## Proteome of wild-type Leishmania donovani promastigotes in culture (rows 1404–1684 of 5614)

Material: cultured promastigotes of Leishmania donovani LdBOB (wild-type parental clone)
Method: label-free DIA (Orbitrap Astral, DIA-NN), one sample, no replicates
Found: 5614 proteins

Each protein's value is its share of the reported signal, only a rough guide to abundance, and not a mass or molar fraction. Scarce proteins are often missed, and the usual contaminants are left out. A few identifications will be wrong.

Uncharacterized protein (LDBPK_220810) — 110 ppm
ABC transporter transmembrane region 2 family protein (CGC21_37660) — 110 ppm
VTC domain family protein (CGC21_18425) — 110 ppm
Non-heme dioxygenase in morphine synthesis N-terminal protein family protein (CGC21_27675) — 110 ppm
NLI interacting factor-like phosphatase family protein (CGC20_38305) — 110 ppm
Endo-1,4-beta-xylanase z-like protein (LDBPK_201190) — 110 ppm
Kinesin-like protein (CGC21_4065) — 110 ppm
DUF155 domain-containing protein (LDBPK_131030) — 110 ppm
Fumble family protein (CGC21_21620) — 110 ppm
Dynein intermediate chain 1, axonemal (CGC21_15815) — 110 ppm
DNA topoisomerase (CGC21_22400) — 110 ppm
Zinc-finger protein ZPR1, putative (LDBPK_171530) — 110 ppm
Uncharacterized protein (LDBPK_250220) — 110 ppm
Hypothetical_protein_conserved (CGC20_29020) — 110 ppm
Intraflagellar transport protein IFT88, putative (LDBPK_271010) — 110 ppm
AP complex subunit beta (CGC21_38765) — 110 ppm
DIS3-like exonuclease, putative (CGC21_21775) — 110 ppm
Zinc finger, C3HC4 type (RING finger) containing protein, putative (LDBPK_301290) — 110 ppm
Fatty acid desaturase family protein (CGC21_10595) — 110 ppm
KIF-binding protein (LDBPK_252200) — 110 ppm
Guanine nucleotide-binding protein subunit beta-like protein (LDBPK_220800) — 110 ppm
Hypothetical_protein_conserved (LDBPK_060950) — 110 ppm
Protein kinase, putative (LDBPK_141140) — 110 ppm
C2 domain containing protein, putative (CGC21_11960) — 110 ppm
WD domain, G-beta repeat family protein (LDBPK_210580) — 110 ppm
Pre-rrna-processing protein tsr1-like (CGC20_1035) — 110 ppm
E2 ubiquitin-conjugating enzyme (CGC20_33835) — 110 ppm
Cupin-like_domain_containing_protein_putative/Pfa m:PF13621 (LDBPK_261270) — 110 ppm
ATP12 chaperone protein, putative (LDBPK_180350) — 110 ppm
2-oxoglutarate dehydrogenase, e3 component, lipoamidedehydrogenase-like protein (LDBPK_312710) — 110 ppm
Chaperone protein DNAj, putative (CGC20_9490) — 110 ppm
Cyclin, N-terminal domain family protein (CGC21_34860) — 110 ppm
ATPase associated with various cellular activities (AAA) family protein (CGC20_32855) — 110 ppm
Intraflagellar transport protein component, putative (LDBPK_190320) — 110 ppm
Uncharacterized protein (CGC21_12930) — 110 ppm
Nucleoporin (LDBPK_332500) — 110 ppm
Hypothetical_protein_conserved (CGC20_5045) — 110 ppm
BRO1 domain-containing protein (LDBPK_271540) — 110 ppm
non-specific serine/threonine protein kinase (LDBPK_061220) — 110 ppm
TerD domain family protein (LDBPK_312660) — 110 ppm
Hypothetical_protein_conserved (CGC20_33400) — 110 ppm
Exosome complex exonuclease RRP40, putative (LDBPK_040130) — 110 ppm
DNA-directed RNA polymerase subunit beta (LDBPK_250630) — 110 ppm
Tubulin gamma chain (CGC20_26760) — 110 ppm
Peptidase T (CGC21_3795) — 110 ppm
E2 ubiquitin-conjugating enzyme (CGC21_37200) — 110 ppm
NFACT RNA-binding domain-containing protein (CGC20_6750) — 110 ppm
60S acidic ribosomal protein, putative (CGC21_1720) — 110 ppm
Glutamate--cysteine ligase (CGC20_38955) — 110 ppm
Uncharacterized protein (LDBPK_322020) — 110 ppm
Sas10/Utp3/C1D family/Sas10 C-terminal domain containing protein, putative (LDBPK_280770) — 110 ppm
Chaperonin HSP60/CNP60, putative (CGC21_36115) — 110 ppm
Cytoplasmic dynein 2 light intermediate chain 1 (CGC20_34990) — 110 ppm
GDT1 family protein (CGC21_19430) — 110 ppm
Cytochrome oxidase assembly family protein (CGC20_12750) — 110 ppm
Uncharacterized protein (LDBPK_230610) — 110 ppm
Calmodulin-like protein (LDBPK_353930) — 110 ppm
BolA-like protein, putative (LDBPK_242120) — 110 ppm
GTPase activating protein for Arf, putative (CGC21_33240) — 110 ppm
Threonine synthase (CGC20_38775) — 110 ppm
FAD binding domain family protein (CGC21_26525) — 100 ppm
Uncharacterized protein (LDBPK_343240) — 100 ppm
Uncharacterized protein (CGC21_1955) — 100 ppm
Cytochrome b5-like Heme/Steroid binding domain family protein (CGC20_7760) — 100 ppm
Nitroreductase family protein (CGC21_9560) — 100 ppm
Cid1 poly A polymerase family protein (CGC21_31645) — 100 ppm
Alpha/beta hydrolase family protein (CGC21_34825) — 100 ppm
Microtubule-binding protein MIP-T3 family protein (CGC21_34560) — 100 ppm
EF-hand domain-containing protein (CGC21_10620) — 100 ppm
3-hydroxyisobutyryl-CoA hydrolase (CGC21_14005) — 100 ppm
MIF4G domain-containing protein (LDBPK_151340) — 100 ppm
Rix1 complex component involved in 60S ribosome maturation, putative (LDBPK_150700) — 100 ppm
Hypothetical_protein_conserved (CGC20_33675) — 100 ppm
Protein SEY1 homolog (LDBPK_320380) — 100 ppm
Uncharacterized protein (CGC21_4610) — 100 ppm
Stress responsive A/B Barrel Domain family protein (CGC21_31090) — 100 ppm
Co-chaperone, GrpE, putative (LDBPK_300770) — 100 ppm
Mitogen-activated protein kinase, putative (CGC20_35985) — 100 ppm
Elongation factor 2 (LDBPK_252160) — 100 ppm
diphthine methyl ester synthase (CGC20_3320) — 100 ppm
Cytosol aminopeptidase family, catalytic domain protein (CGC21_17145) — 100 ppm
Aldehyde dehydrogenase (CGC20_19575) — 100 ppm
Uncharacterized protein (LDBPK_040480) — 100 ppm
Hypothetical_protein_conserved (CGC20_18965) — 100 ppm
Carboxypeptidase (CGC21_3305) — 100 ppm
Elongation of fatty acids protein (LDBPK_140710) — 100 ppm
Wd_repeat-containing_protein_19/GeneDB:LmjF.25.02 00 (CGC20_27135) — 100 ppm
Ubiquitin carboxyl-terminal hydrolase (CGC20_27140) — 100 ppm
PSP1 C-terminal domain-containing protein (LDBPK_364790) — 100 ppm
Hypothetical_protein_conserved (CGC20_22840) — 100 ppm
2-oxoisovalerate dehydrogenase subunit alpha (CGC21_34470) — 100 ppm
Uncharacterized protein (LDBPK_360420) — 100 ppm
NOL1/NOP2/sun family protein (CGC21_28805) — 100 ppm
Protein transport protein SEC23 (Sec23) — 100 ppm
Ubiquitin carboxyl-terminal hydrolase (CGC21_12255) — 100 ppm
PUF1, putative (CGC20_29890) — 100 ppm
DDT domain-containing protein (LDBPK_361120) — 100 ppm
Ras family protein (CGC20_1085) — 100 ppm
Uncharacterized protein (CGC21_35955) — 100 ppm
Uncharacterized protein (LDBPK_333400) — 100 ppm
STOP axonemal protein, putative (CGC21_16610) — 100 ppm
Kinetoplast-associated protein p18-2, putative (CGC20_35235) — 100 ppm
Scaffold protein Nfu/NifU N terminal/NifU-like domain containing protein, putative (LDBPK_260180) — 100 ppm
Uncharacterized protein (LDBPK_251030) — 100 ppm
Iron-binding zinc finger CDGSH type family protein (CGC21_6215) — 100 ppm
Bromodomain factor 2 protein, putative (CGC20_28410) — 100 ppm
Intraflagellar transport protein B2 (LDBPK_290160) — 100 ppm
Uncharacterized protein (LDBPK_251800) — 100 ppm
BRCT domain-containing protein (LDBPK_262690) — 100 ppm
Integral membrane protein (CGC20_32315) — 100 ppm
hydroxyacylglutathione hydrolase (CGC21_26910) — 100 ppm
Uncharacterized protein (LDBPK_361430) — 100 ppm
Methionine synthase (LDBPK_070240) — 100 ppm
Uncharacterized protein (LDBPK_262030) — 100 ppm
C-terminal topoisomerase domain family protein (CGC21_2500) — 100 ppm
MYND finger family protein (CGC21_11405) — 100 ppm
Uncharacterized protein (LDBPK_340700) — 100 ppm
AKAP7 2'5' RNA ligase-like domain family protein (CGC20_33655) — 100 ppm
CS domain family protein (CGC20_7350) — 100 ppm
Uncharacterized protein (CGC20_6500) — 100 ppm
Mannosyl-oligosaccharide glucosidase (LDBPK_282350) — 100 ppm
Membrane-associated protein (LDBPK_292300) — 100 ppm
Ankyrin repeats (3 copies) family protein (LDBPK_050260) — 100 ppm
Uncharacterized protein (LDBPK_292180) — 100 ppm
Probable eukaryotic initiation factor 4A (LDBPK_050360) — 100 ppm
Hypothetical_protein_conserved (CGC21_9720) — 100 ppm
Methyltransferase domain containing protein, putative (CGC20_12985) — 99 ppm
Elongation of fatty acids protein (CGC20_38610) — 99 ppm
Cilia- and flagella-associated protein 61 N-terminal domain-containing protein (CGC21_31705) — 99 ppm
Prefoldin subunit 2, putative (CGC20_8160) — 99 ppm
Ubiquitin-fold modifier 1 (LDBPK_161100) — 99 ppm
Acyl carrier protein (LDBPK_270300) — 98 ppm
Autophagy-related_protein_24/GeneDB:LmjF.35.2420 (CGC20_15485) — 98 ppm
RNA-editing complex protein, putative (CGC21_10585) — 98 ppm
Small nuclear ribonucleoprotein E (LDBPK_301270) — 98 ppm
Uncharacterized protein (LDBPK_150560) — 98 ppm
Periodic tryptophan protein 2-like protein (LDBPK_180830) — 98 ppm
TsaA-like domain-containing protein (CGC21_32705) — 98 ppm
CYTH domain-containing protein (CGC21_19280) — 98 ppm
Phosphoglucomutase/phosphomannomutase, alpha/beta/alpha domain I family protein (CGC20_20705) — 98 ppm
60S ribosomal protein L13a, putative (LDBPK_340910) — 98 ppm
Hypothetical_protein_conserved (LDBPK_343840) — 98 ppm
Hypothetical_protein (CGC20_25910) — 98 ppm
Cytoplasmic dynein 2 heavy chain 1 (LDBPK_343990) — 98 ppm
TPR repeat family protein (CGC21_25905) — 98 ppm
Uncharacterized protein (CGC21_27765) — 98 ppm
Uncharacterized protein (LDBPK_331460) — 98 ppm
DUF1736 domain-containing protein (LDBPK_220090) — 98 ppm
NOT2/NOT3/NOT5 C-terminal domain-containing protein (LDBPK_120300) — 98 ppm
R-SNARE protein, putative (CGC21_6585) — 97 ppm
Cold-shock DNA-binding domain containing protein, putative (LDBPK_141210) — 97 ppm
DNA polymerase (CGC21_37740) — 97 ppm
Signal peptidase complex subunit 3 (CGC21_1645) — 97 ppm
PAP2 family protein (CGC21_18910) — 97 ppm
Glycosyl hydrolase-like protein (CGC20_35450) — 97 ppm
MORN repeat, putative (LDBPK_030950) — 97 ppm
Ras family protein (CGC21_35650) — 97 ppm
Cofilin/tropomyosin-type actin-binding family protein (CGC21_26330) — 97 ppm
Dynein light chain (LDBPK_250260) — 97 ppm
rRNA adenine N(6)-methyltransferase (CGC21_34920) — 97 ppm
Hypothetical_protein_conserved (CGC20_1025) — 97 ppm
CCHC-type domain-containing protein (CGC21_4550) — 97 ppm
Structural maintenance of chromosomes protein (LDBPK_353560) — 97 ppm
Agmatinase-like protein (CGC21_17655) — 97 ppm
SET domain containing protein, putative (CGC21_18210) — 97 ppm
ER membrane protein complex subunit 3 (CGC21_12520) — 97 ppm
C3H1-type domain-containing protein (LDBPK_355000) — 96 ppm
Protein kinase, putative (LDBPK_050390) — 96 ppm
Ubiquitin carboxyl-terminal hydrolase (LDBPK_292410) — 96 ppm
coproporphyrinogen oxidase (CGC21_23945) — 96 ppm
HECT-type E3 ubiquitin transferase (LDBPK_321150) — 96 ppm
C2 NT-type domain-containing protein (LDBPK_100110) — 96 ppm
WD domain, G-beta repeat family protein (CGC21_5805) — 96 ppm
Amidase domain-containing protein (LDBPK_161430) — 96 ppm
Uncharacterized protein (LDBPK_211710) — 96 ppm
FIST domain-containing protein (CGC21_21585) — 96 ppm
Guanine nucleotide-binding protein subunit beta-like protein (LDBPK_332270) — 95 ppm
dolichyl-diphosphooligosaccharide--protein glycotransferase (LDBPK_351160) — 95 ppm
C2H2-type domain-containing protein (LDBPK_290630) — 95 ppm
Parkin co-regulated family protein (CGC20_26190) — 95 ppm
Glucosamine 6-phosphate N-acetyltransferase (CGC21_23030) — 95 ppm
SNAP protein, putative (CGC21_29045) — 95 ppm
tRNA (Uracil-5-)-methyltransferase family protein (CGC21_29035) — 95 ppm
Uncharacterized protein (LDBPK_110930) — 95 ppm
phosphomevalonate kinase (CGC21_1255) — 95 ppm
Mpp10 family protein (CGC21_27905) — 95 ppm
Phosducin/Thioredoxin, putative (CGC20_32265) — 95 ppm
Transmembrane 9 superfamily member (LDBPK_131280) — 95 ppm
Uncharacterized protein (CGC21_28970) — 94 ppm
Dynein heavy chain, putative (LDBPK_280650) — 94 ppm
4-coumarate:coa ligase-like protein (LDBPK_190940) — 94 ppm
L-galactonolactone oxidase, putative (LDBPK_171470) — 94 ppm
Double RNA binding domain protein 7 (CGC21_27375) — 94 ppm
ATP-dependent RNA helicase, putative (LDBPK_150130) — 94 ppm
Uncharacterized protein (LDBPK_191030) — 94 ppm
Hsp70 family protein (CGC21_7805) — 94 ppm
Hypothetical_protein_conserved (CGC20_8495) — 94 ppm
Pumilio protein 2, putative (LDBPK_181400) — 94 ppm
Nucleic acid binding protein, putative (CGC20_28305) — 94 ppm
Superoxide dismutase (CGC21_20510) — 94 ppm
Peptidyl-prolyl cis-trans isomerase (LDBPK_221300) — 94 ppm
Cytosolic Fe-S cluster assembly factor NUBP2 homolog (CGC20_4790) — 94 ppm
Hypothetical_protein_conserved (CGC21_36130) — 93 ppm
Hypothetical_protein_conserved (CGC20_38675) — 93 ppm
60S ribosomal protein, putative (LDBPK_140150) — 93 ppm
Mitochondrial SSU ribosomal protein, putative (CGC21_16055) — 93 ppm
Glyceraldehyde 3-phosphate dehydrogenase, NAD binding domain family protein (CGC21_7820) — 93 ppm
ATP-dependent RNA helicase (CGC21_15805) — 93 ppm
NOL1/NOP2/sun family protein (CGC21_22380) — 93 ppm
Hypothetical_protein_conserved (LDBPK_303060) — 93 ppm
Glycerol-3-phosphate dehydrogenase (LDBPK_280240) — 93 ppm
Large ribosomal subunit protein uL22c (CGC20_16395) — 93 ppm
Translation initiation factor IF-2, mitochondrial (LDBPK_221060) — 93 ppm
Outer dynein arm docking complex, putative (CGC21_21055) — 93 ppm
Peptide deformylase (LDBPK_040820) — 93 ppm
CBS domain family protein (CGC21_5935) — 93 ppm
Integral membrane protein (CGC21_23790) — 92 ppm
Uncharacterized protein (CGC21_14935) — 92 ppm
Methyltransferase, putative (LDBPK_181120) — 92 ppm
QA-SNARE protein putative (CGC21_6860) — 92 ppm
Eukaryotic translation initiation factor eIF-4E, putative (LDBPK_271520) — 92 ppm
Uncharacterized protein (CGC21_36600) — 92 ppm
3-oxoacyl-(Acyl-carrier protein) reductase, putative (CGC20_12400) — 92 ppm
ATP-binding cassette protein subfamily D, member 2, putative (LDBPK_310560) — 92 ppm
Nop14-like family, putative (LDBPK_020630) — 92 ppm
Uncharacterized protein (LDBPK_110260) — 92 ppm
LSM domain family protein (CGC21_12615) — 92 ppm
3' exoribonuclease family, domain 1 protein (CGC20_16075) — 92 ppm
Alpha/beta hydrolase family protein (CGC21_6910) — 92 ppm
Putative HEAT repeat protein family protein (CGC21_29480) — 92 ppm
Thioredoxin-like family protein (CGC20_3150) — 92 ppm
GIPL galf transferase, putative (LDBPK_324140) — 92 ppm
Rrp15p, putative (LDBPK_050080) — 92 ppm
Transcription elongation regulator-like protein (LDBPK_272220) — 91 ppm
MORN repeat family protein (CGC21_29500) — 91 ppm
non-specific serine/threonine protein kinase (LDBPK_150810) — 91 ppm
Hypothetical_protein_conserved (CGC20_6100) — 91 ppm
Intraflagellar transport protein 80, putative (LDBPK_190330) — 91 ppm
cAMP-specific phosphodiesterase, putative (LDBPK_040030) — 91 ppm
ATPase associated with various cellular activities (AAA) family protein (CGC20_24810) — 91 ppm
Probable eukaryotic initiation factor 4A (CGC20_28980) — 91 ppm
DNA topoisomerase 2 (LDBPK_282450) — 91 ppm
Cytochrome b5, putative (CGC20_30850) — 91 ppm
Ubiquitin fusion degradation protein UFD1 family protein (CGC20_18860) — 91 ppm
BolA-like protein, putative (LDBPK_212230) — 91 ppm
C-14 sterol reductase, putative (CGC20_34535) — 91 ppm
Cytosolic Fe-S cluster assembly factor NUBP1 homolog (LDBPK_210720) — 91 ppm
Hexosyltransferase (LDBPK_020170) — 91 ppm
Large ribosomal subunit protein uL29m (CGC21_2575) — 91 ppm
Protein DPCD (CGC20_13040) — 91 ppm
ABC-2 type transporter family protein (CGC20_30315) — 91 ppm
EMG1/NEP1 methyltransferase family protein (CGC21_24690) — 91 ppm
Methyltransferase domain/ubiE/COQ5 methyltransferase family, putative (LDBPK_351570) — 91 ppm
Mitochondrial pyruvate carrier (CGC20_38170) — 91 ppm
Hypothetical_protein_conserved (LDBPK_211610) — 90 ppm
Uncharacterized protein (CGC20_28160) — 90 ppm
Putative ACR, putative (CGC21_33170) — 90 ppm
Small nuclear ribonucleoprotein protein, putative (LDBPK_271890) — 90 ppm
Hypothetical_protein_conserved (CGC20_7305) — 90 ppm
Exosome complex exonuclease RRP41A (LDBPK_363170) — 90 ppm
Hypothetical_protein_conserved (LDBPK_251300) — 90 ppm
Uncharacterized protein (LDBPK_340760) — 90 ppm
ATP-grasp domain/D-ala D-ala ligase C-terminus/SET domain containing protein, putative (CGC21_32565) — 90 ppm
OSM3-like kinesin, putative (LDBPK_320710) — 90 ppm
Hypothetical_protein_conserved (LDBPK_312440) — 90 ppm
50S ribosomal protein L17, putative (CGC20_36320) — 90 ppm
Histone H3, putative (LDBPK_160610) — 90 ppm
Endonuclease/Exonuclease/phosphatase family protein (CGC21_26300) — 90 ppm
Uncharacterized protein (CGC21_5100) — 90 ppm
Zinc-finger of a C2HC-type family protein (LDBPK_050850) — 90 ppm
Hypothetical_protein_conserved (CGC20_26595) — 90 ppm
Integral membrane protein (LDBPK_050580) — 90 ppm
200 kDa antigen p200 (LDBPK_313240) — 90 ppm
ATPase associated with various cellular activities (AAA) family protein (CGC20_15085) — 90 ppm
Phosphatidylethanolamine-binding protein, putative (LDBPK_321850) — 90 ppm
ABC transporter transmembrane region family protein (CGC21_8355) — 90 ppm
Metaxin glutathione S-transferase domain-containing protein (LDBPK_211840) — 89 ppm
Splicing factor 3B subunit 1, putative (LDBPK_282780) — 89 ppm
DnaJ domain family protein (CGC21_2820) — 89 ppm
Paraflagellar rod component, putative (CGC21_36700) — 89 ppm
Protein kinase, putative (LDBPK_090450) — 89 ppm